NDA2 – Internal alternative NAD(P)H-ubiquinone oxidoreductase A2, mitochondrial, Arabidopsis thaliana

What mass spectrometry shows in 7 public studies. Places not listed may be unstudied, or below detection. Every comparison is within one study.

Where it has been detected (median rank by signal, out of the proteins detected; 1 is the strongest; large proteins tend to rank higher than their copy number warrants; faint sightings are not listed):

- seed; no. 2800 of 7800 (1 study)
- cell suspension culture; no. 2900 of 4800 (1 study)
- root; no. 4200 of 7600 (3 studies, 3500 to 4400)

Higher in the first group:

- imbibed (48 h) vs after-ripened seeds, monosomal fraction, in seeds of Arabidopsis thaliana accession Cvi-0: 2.9-fold (n=3)
- Cvi-0 vs Col-0, imbibed seeds, monosomal fraction, in seeds of Arabidopsis thaliana accession Cvi-0 vs seeds of Arabidopsis thaliana accession Col-0: 2.5-fold (n=3)
- snap33-1 mutant vs wild type, in 12-day-old Arabidopsis thaliana seedlings: 2.3-fold (n=3)